Polar metabolites identified in human red blood cells infected with Plasmodium falciparum

Synchronized cultures of Plasmodium falciparum growing in human red blood cells were taken at the trophozoite stage and exposed to the DMSO vehicle for 8 or 12 hours. These are the untreated controls in a study of how bilirubin affects the parasite inside red cells. Polar metabolites were extracted with cold methanol and methyl tert-butyl ether and identified by hydrophilic-interaction LC-MS/MS.

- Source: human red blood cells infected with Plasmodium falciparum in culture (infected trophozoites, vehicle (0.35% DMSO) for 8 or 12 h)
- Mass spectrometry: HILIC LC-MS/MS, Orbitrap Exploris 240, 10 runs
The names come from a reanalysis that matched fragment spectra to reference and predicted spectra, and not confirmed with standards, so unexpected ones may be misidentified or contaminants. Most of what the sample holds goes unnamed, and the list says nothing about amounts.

- Arginine: seen in 10 of 10 runs
- Aspartic acid: seen in 10 of 10 runs
- CAR 2:0: seen in 10 of 10 runs
- CDP-choline: seen in 10 of 10 runs
- Creatine: seen in 10 of 10 runs
- GABA: seen in 10 of 10 runs
- Glutamic acid: seen in 10 of 10 runs
- Glutamine: seen in 10 of 10 runs
- Guanine: seen in 10 of 10 runs
- Histidine: seen in 10 of 10 runs
- IMP: seen in 10 of 10 runs
- Methionine: seen in 10 of 10 runs
- N6,N6,N6-Trimethyllysine: seen in 10 of 10 runs
- Nicotinic acid mononucleotide: seen in 10 of 10 runs
- Pantothenic acid: seen in 10 of 10 runs
- Phosphocholine: seen in 10 of 10 runs
- S-Adenosylmethionine: seen in 10 of 10 runs
- Spermine: seen in 10 of 10 runs
- Tryptophan: seen in 10 of 10 runs
- Glycerophosphocholine: seen in 9 of 10 runs
- Nicotinamide: seen in 9 of 10 runs
- Phenylalanine: seen in 9 of 10 runs
- Taurine: seen in 9 of 10 runs
- Citrulline: seen in 7 of 10 runs
- Methionine sulfoxide: seen in 7 of 10 runs
- N1-Acetylspermidine: seen in 7 of 10 runs
- Nicotinamide riboside: seen in 6 of 10 runs
- Ergothioneine: seen in 3 of 10 runs
- Fructosyl-lysine: seen in 2 of 10 runs
- Pipecolic acid: seen in 2 of 10 runs
- Pyridoxal: seen in 2 of 10 runs
- S-Adenosylhomocysteine: seen in 2 of 10 runs

CDP-choline, nicotinic acid mononucleotide and GABA were identified in every run. CDP-choline is an intermediate of the phosphatidylcholine synthesis that the growing parasite relies on, and nicotinic acid mononucleotide belongs to the NAD synthesis route the parasite uses. Only a minority of the red cells in such cultures carry parasites, so most of the material comes from uninfected cells.